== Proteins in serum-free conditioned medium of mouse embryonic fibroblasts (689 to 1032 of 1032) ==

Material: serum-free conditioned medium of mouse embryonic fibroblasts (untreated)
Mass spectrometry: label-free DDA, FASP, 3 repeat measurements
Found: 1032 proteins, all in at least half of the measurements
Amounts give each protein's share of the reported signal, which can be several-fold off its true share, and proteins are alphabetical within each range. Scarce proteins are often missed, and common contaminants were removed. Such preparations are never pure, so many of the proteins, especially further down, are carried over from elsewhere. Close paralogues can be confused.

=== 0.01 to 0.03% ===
gene,protein_id,known_location
Aco1,P28271,cytoplasm and cytosol
Acot6/Acot1/Acot4/…,Q32Q92,peroxisome
Adam15,O88839,endomembrane system and cell junction
Adk,P55264,nucleus and cytoplasm
Afdn,Q9QZQ1,cell junction and adherens junction
Ampd2,Q9DBT5,
Anxa6,P14824,cytoplasm and melanosome
Ap1b1,O35643,cytoplasmic vesicle and clathrin-coated vesicle membrane
Ap1m1,P35585,Golgi and cytoplasmic vesicle
Ap2m1,P84091,cell membrane and membrane
Aprt,P08030,cytoplasm
Arpc1b,Q9WV32,cytoplasm and cytoskeleton
Asl,Q91YI0,
Atox1,O08997,
B4gat1,Q8BWP8,Golgi
Bag6,Q9Z1R2,cytoplasm and cytosol
Basp1,Q91XV3,cell membrane and cell projection
Bin1,O08539,nucleus and cytoplasm
Bsg,P18572,cell membrane and photoreceptor inner segment
Bzw1,Q9CQC6,
Bzw2,Q91VK1,cytoplasm
Cant1,Q8VCF1,endoplasmic reticulum and Golgi
Capn1,O35350,cytoplasm and cell membrane
Cars1,Q9ER72,cytoplasm
Cbx5,Q61686,nucleus and chromosome
Cdc42,P60766,cell membrane and midbody
Chst14,Q80V53,Golgi
Cnpy4,Q8BQ47,secreted
Col18a1,P39061,secreted and extracellular space
Col4a5,F7CK55,
Colec12,Q8K4Q8,membrane
Copb1,Q9JIF7,cytoplasm and Golgi
Cope,O89079,cytoplasm and Golgi
Cops5,O35864,cytoplasm and cytosol
Cops7a,Q9CZ04,cytoplasm and nucleus
Cotl1,Q9CQI6,cytoplasm and cytoskeleton
Cpsf1,Q9EPU4,nucleus and nucleoplasm
Cpsf6,Q6NVF9,nucleus and nucleoplasm
Cs,Q9CZU6,mitochondrion
Cstf2,Q8BIQ5,nucleus
Ctnna1,P26231,cytoplasm and cytoskeleton
Ctps1,P70698,cytoplasm and cytosol
Cul1,Q9WTX6,
Cul4b/Cul4a,A2A432,cytoplasm and nucleus
Cxcl10,P17515,secreted
Ddt,O35215,cytoplasm
Dek,Q7TNV0,nucleus
Dis3,Q9CSH3,cytoplasm and nucleus
Dnajc9,Q91WN1,nucleus and cytoplasm
Dnm2/Dnm1,P39054,cytoplasm and cytoskeleton
Dnmt1,P13864,nucleus and cytoplasm
Drg1,P32233,nucleus and cytoplasm
Dtd2,Q8BHA3,cytoplasm
Dut,Q9CQ43,nucleus
Dynll1/Dynll2,P63168,cytoplasm and cytoskeleton
Edf1,Q9JMG1,cytoplasm and nucleus
Efnb2,P52800,cell membrane and cell junction
Eif1/Eif1b,P48024,cytoplasm
Eif3h,Q91WK2,cytoplasm
Eif3i,Q9QZD9,cytoplasm
Eif3m,Q99JX4,cytoplasm
Eif4a3,Q91VC3,nucleus and cytoplasm
Elob,P62869,nucleus
Emilin1,Q99K41,secreted and extracellular space
Epha2,Q03145,cell membrane and cell projection
Fam50a,Q9WV03,nucleus
Farsa,Q8C0C7,cytoplasm
Fh,P97807,mitochondrion and cytoplasm
Fhl1,P97447,cytoplasm and nucleus
Fkbp9,Q9Z247,endoplasmic reticulum
Ftl1,P29391,cytoplasm and cytoplasmic vesicle
Fubp1,Q91WJ8,nucleus
G3bp2,P97379,cytoplasm and stress granule
Gaa,P70699,lysosome
Gcsh,Q91WK5,mitochondrion
Get3,O54984,cytoplasm and endoplasmic reticulum
Gm2a,Q60648,lysosome
Grhpr,Q91Z53,
Gspt1/Gspt2,Q8R050,
Gstm1/Gstm4,P10649,cytoplasm
Hexa,P29416,lysosome
Hmbs,P22907,cytoplasm and cytosol
Hnrnph1/Hnrnph2,O35737,nucleus and nucleoplasm
Hnrnpr,Q8VHM5,
Hsd17b4,P51660,peroxisome
Hspa13,Q8BM72,microsome and endoplasmic reticulum
Hspe1,Q64433,mitochondrion
Igf2r,Q07113,Golgi and endosome membrane
Igsf8,Q8R366,cell membrane
Itpa,Q9D892,cytoplasm
Jpt2,Q6PGH2,cytoplasm and nucleus
Kpna4,O35343,cytoplasm and nucleus
Lactb2,Q99KR3,mitochondrion
Larp7,Q05CL8,nucleus and nucleoplasm
Lasp1,Q61792,cytoplasm and cell cortex
Lcn2,P11672,secreted and cytoplasmic granule lumen
Ldlr,P35951,cell membrane and membrane
Lin7c,O88952,cell membrane and basolateral cell membrane
Lman1,Q9D0F3,endoplasmic reticulum and Golgi
Loxl2,P58022,secreted and extracellular space
Ltbp3,Q61810,secreted and extracellular space
Ly75,Q60767,membrane
Man2a1,P27046,Golgi
Man2b2,O54782,secreted
Map4,P27546,cytoplasm and cytoskeleton
Matr3,Q8K310,nucleus
Mcam,Q8R2Y2,membrane
Mcm2,P97310,nucleus and chromosome
Memo1,Q91VH6,
Metrnl,Q8VE43,secreted
Mfge8,P21956,membrane and secreted
Mov10,P23249,cytoplasm and p-body
Mri1,Q9CQT1,cytoplasm and nucleus
Mrto4,Q9D0I8,nucleus and nucleolus
Mtpn,P62774,cytoplasm and nucleus
Myg1,Q9JK81,nucleus and nucleoplasm
Myl12b,Q3THE2,
Naa25,Q8BWZ3,cytoplasm
Naa50,Q6PGB6,cytoplasm and nucleus
Nae1,Q8VBW6,cell membrane
Nedd8,P29595,nucleus
Niban2,Q8R1F1,cytoplasm and cytosol
Nisch,Q80TM9,cell membrane and cytoplasm
Nln,Q91YP2,mitochondrion and cytoplasm
Nop56,Q9D6Z1,nucleus and nucleolus
Oat,P29758,mitochondrion
Olfml2b,Q3V1G4,secreted
P10404,P10404,virion membrane and cell membrane
Pcdhgc3,Q91XX1,
Pdxk,Q8K183,cytoplasm and cytosol
Pgm2,Q7TSV4,cytoplasm and cytosol
Pgm3,Q9CYR6,
Picalm,Q7M6Y3,cell membrane and membrane
Plaa,P27612,nucleus and cytoplasm
Plau,P06869,secreted
Plpbp,Q9Z2Y8,
Plrg1,Q922V4,nucleus
Ppm1b,P36993,cytoplasm and cytosol
Ppm1f,Q8CGA0,
Ppp2r2a,Q6P1F6,
Psip1,Q99JF8,nucleus
Psmd1,Q3TXS7,
Psmd12,Q9D8W5,
Psmd3,P14685,
Psmd9,Q9CR00,
Psme2,P97372,
Psme3,P61290,nucleus and cytoplasm
Ptpn11,P35235,cytoplasm
Ptprf,A2A8L5,membrane
Pura,P42669,nucleus
Ranbp3,Q9CT10,cytoplasm and nucleus
Rap1gds1,E9Q912,cytoplasm and cytosol
Rhoa/Rhoc,Q9QUI0,cell membrane and cytoplasm
Rpl11,Q9CXW4,nucleus and nucleolus
Rpl14,Q9CR57,cytoplasm
Rpl15,Q9CZM2,cytoplasm
Rpl17,Q9CPR4,cytoplasm
Rpl18,P35980,cytoplasm and cytosol
Rpl19,P84099,cytoplasm
Rpl22,P67984,cytoplasm
Rpl26,P61255,cytoplasm
Rpl27,P61358,cytoplasm and cytosol
Rpl28,P41105,cytoplasm
Rpl30,P62889,cytoplasm
Rpl34,Q9D1R9,cytoplasm and cytosol
Rpl35,Q6ZWV7,cytoplasm
Rpl4,Q9D8E6,cytoplasm
Rps11,P62281,cytoplasm and nucleus
Rps2,P25444,cytoplasm and nucleus
Rps26,P62855,cytoplasm and cytosol
Rps6,P62754,cytoplasm and nucleus
Rps7,P62082,cytoplasm and cytoskeleton
Rps8,P62242,cytoplasm and membrane
Rrbp1,Q99PL5,endoplasmic reticulum
Ruvbl1,P60122,nucleus and nucleoplasm
Sarnp,Q9D1J3,nucleus
Scpep1,Q920A5,secreted
Sec23b,Q9D662,cytoplasmic vesicle and copii-coated vesicle membrane
Sec24c,A0A286YDI8,
Sema3c,Q62181,secreted
Sema3e,P70275,secreted
Sf1,Q64213,nucleus
Sf3b1,Q99NB9,nucleus
Sgsh,Q9EQ08,
Shmt1,P50431,cytoplasm
Snrnp200,Q6P4T2,nucleus
Sod2,P09671,mitochondrion
Sri,Q6P069,cytoplasm and sarcoplasmic reticulum membrane
Srsf7,Q8BL97,nucleus and cytoplasm
Ssb,P32067,nucleus
Strap,Q9Z1Z2,cytoplasm and nucleus
Stx12,Q9ER00,endosome membrane and Golgi
Stxbp1,O08599,cytoplasm and cytosol
Tbca,P48428,cytoplasm and cytoskeleton
Tcerg1,Q8CGF7,nucleus
Tcof1,O08784,nucleus and nucleolus
Tial1/Tia1,P70318,nucleus and cytoplasm
Timm13,P62075,mitochondrion
Tmod3,Q9JHJ0,cytoplasm and cytoskeleton
Tpp2,Q64514,cytoplasm and nucleus
Tpr,F6ZDS4,nucleus and nuclear pore complex
Txnl1,Q8CDN6,cytoplasm and nucleus
Uba2,Q9Z1F9,cytoplasm and nucleus
Ube2h,P62257,
Ube2m,P61082,
Ubqln1,Q8R317,nucleus and cytoplasm
Uchl5,Q9WUP7,cytoplasm and nucleus
Uggt1,Q6P5E4,endoplasmic reticulum
Ugp2,Q91ZJ5,cytoplasm
Vdac2,Q60930,mitochondrion and membrane
Wdr12,Q9JJA4,nucleus and nucleolus
Wdr77,Q99J09,nucleus and cytoplasm
Xpnpep1,Q6P1B1,cytoplasm and cytosol
Ybx1/Ybx3/Ybx2,P62960,cytoplasm and nucleus
Ywhab,Q9CQV8,cytoplasm and melanosome

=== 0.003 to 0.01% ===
gene,protein_id,known_location
Abhd14b,E9QN99,
Aco2,Q99KI0,mitochondrion
Ahnak,E9Q616,
Aldh16a1,Q571I9,
Aldh7a1,Q9DBF1,cytoplasm and cytosol
Ap2a1,P17426,cell membrane and membrane
Arhgap1,Q5FWK3,cytoplasm
Arpin,Q9D0A3,cell projection and lamellipodium
Atp1a1,Q8VDN2,cell membrane and basolateral cell membrane
Atp6v1a,P50516,cytoplasm and cytosol
B4galt1,P15535,Golgi and cell membrane
Brox,Q8K2Q7,nucleus
Bub3,Q9WVA3,nucleus and chromosome
Cep170,Q6A065,cytoplasm and cytoskeleton
Cherp,Q8CGZ0,cytoplasm and perinuclear region
Ckap5,A2AGT5,cytoplasm and cytoskeleton
Cndp2,Q9D1A2,cytoplasm
Cyfip1/Cyfip2,Q7TMB8,cytoplasm and perinuclear region
Cyrib,Q921M7,membrane and mitochondrion
Czib,Q8BHG2,
Dars1,Q922B2,cytoplasm
Dazap1,Q9JII5,cytoplasm and nucleus
Dctn3,Q9Z0Y1,cytoplasm and cytoskeleton
Dctpp1,Q9QY93,cytoplasm and cytosol
Ddx5,Q61656,nucleus and nucleolus
Ddx6,P54823,cytoplasm and p-body
Dld,O08749,mitochondrion and nucleus
Dlg1,Q811D0,cell membrane and basolateral cell membrane
Dnaaf10,Q8BGF3,dynein axonemal particle
Dnaja2,Q9QYJ0,membrane
Dpp7,Q9ET22,lysosome and cytoplasmic vesicle
Dscaml1/Recql/Ift27,Q4VA61,cell membrane and synapse
Eea1,Q8BL66,cytoplasm and early endosome membrane
Eftud2,O08810,nucleus
Eif2b5,Q8CHW4,cytoplasm and cytosol
Eif5b,Q05D44,cytoplasm
Esyt1,Q3U7R1,endoplasmic reticulum and cell membrane
Exosc9,Q9JHI7,cytoplasm and nucleus
Farsb,Q9WUA2,cytoplasm
Fermt2,Q8CIB5,cytoplasm and cell cortex
Fis1,Q9CQ92,mitochondrion and peroxisome
Fus,P56959,nucleus
Gclm,O09172,
Glud1,P26443,mitochondrion and endoplasmic reticulum
Gnptg,Q6S5C2,secreted and Golgi
Grpel1,Q99LP6,mitochondrion
H1-3,P43277,nucleus and chromosome
Hagh,Q99KB8,mitochondrion and cytoplasm
Hdac2/Hdac1,P70288,nucleus and cytoplasm
Hgs,Q99LI8,cytoplasm and early endosome membrane
Hmga2,P52927,nucleus
Hnrnpl,Q8R081,nucleus and nucleoplasm
Hsph1,Q61699,cytoplasm and nucleus
Ift25,Q9D6H2,cell projection and cilium
Igfbp4,P47879,secreted
Ist1,Q9CX00,cytoplasmic vesicle and cytoplasm
Kif5b,Q61768,cytoplasm and cytoskeleton
Ktn1,F8VQC7,
Lars1,Q8BMJ2,cytoplasm
Lmnb2,P21619,nucleus
Lrrc47,Q505F5,
Lsm6,P62313,cytoplasm and nucleus
Lypla1,P97823,cytoplasm and cell membrane
Lypla2,Q9WTL7,cytoplasm
Mad2l1,Q9Z1B5,nucleus and chromosome
Manf,Q9CXI5,secreted and endoplasmic reticulum
Map1s,Q8C052,nucleus and cytoplasm
Mars1,Q68FL6,cytoplasm and cytosol
Masp1,P98064,secreted
Mcm7,Q61881,nucleus and chromosome
Metrn,Q8C1Q4,secreted
Mmp3/Mmp10,P28862,secreted and extracellular space
Mtrex,Q9CZU3,nucleus and nucleoplasm
Myef2,Q8C854,nucleus
Myo1c,Q9WTI7,cytoplasm and nucleus
Nmt1,O70310,cytoplasm and cytosol
Nucks1,Q80XU3,nucleus and chromosome
Nup93,Q8BJ71,nucleus and nuclear pore complex
Osbp,Q3B7Z2,cytoplasm and cytosol
Pabpn1,Q8CCS6,cytoplasm and nucleus
Paip1,Q8VE62,cytoplasm
Pak2/Pak3/Pak1,Q8CIN4,cytoplasm and nucleus
Pam,P97467,cytoplasmic vesicle and secretory vesicle membrane
Ppat,Q8CIH9,
Ppm1g,Q61074,nucleus and membrane
Ppp1cb,P62141,cytoplasm and nucleus
Ppp1r14b,Q62084,cytoplasm
Ppp2r5d,Q91V89,
Ppp3ca/Ppp3cb,P63328,cytoplasm and cell membrane
Prcp,Q7TMR0,lysosome
Prkar2a,P12367,cytoplasm and cell membrane
Prmt5,Q8CIG8,cytoplasm and nucleus
Psmc6,P62334,cytoplasm and nucleus
Psmd6,Q99JI4,
Q91V76,Q91V76,nucleus and cytoplasm
Qars1,Q8BML9,cytoplasm and cytosol
Rab5c/Rab5a/Rab5b,P35278,cell membrane and early endosome membrane
Rbbp9,O88851,
Rbm25,B2RY56,nucleus and cytoplasm
Rpl23,P62830,cytoplasm
Selenof,Q9ERR7,endoplasmic reticulum
Serpinb9b,Q9DAV6,
Sf3b4,Q8QZY9,nucleus
Smarcc2,Q6PDG5,nucleus
Snu13,Q9D0T1,nucleus and nucleolus
Snx27/Cytip,Q3UHD6,early endosome membrane and cytoplasm
Stk24/Stk26/Stk25,Q99KH8,cytoplasm and nucleus
Stmn1,P54227,cytoplasm and cytoskeleton
Thumpd1,Q99J36,
Tinagl1,Q99JR5,secreted
Tmsb10,Q6ZWY8,cytoplasm and cytoskeleton
Tmsb4x,P20065,cytoplasm and cytoskeleton
Top1,Q04750,nucleus and nucleolus
Trim28,Q62318,nucleus
Trip10,Q8CJ53,cytoplasm and cytoskeleton
Tsnax,Q9QZE7,cytoplasm and perinuclear region
Ufm1,P61961,nucleus and cytoplasm
Uso1,Q9Z1Z0,cytoplasm and cytosol
Usp7,Q6A4J8,nucleus and cytoplasm
Wdr5,P61965,nucleus
Ythdf1/Ythdf3/Ythdf2,P59326,cytoplasm and p-body
Zyx,Q62523,cytoplasm and cytoskeleton

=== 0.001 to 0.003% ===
symbol,accession,known_location
Abce1,P61222,cytoplasm and mitochondrion
Acin1,Q9JIX8,nucleus and nucleoplasm
Ddx21,Q9JIK5,nucleus and nucleolus
Iah1,Q9DB29,
Mcm4,P49717,nucleus and chromosome
Pdcl3,Q8BVF2,cytoplasm and perinuclear region
Tma7,Q8K003,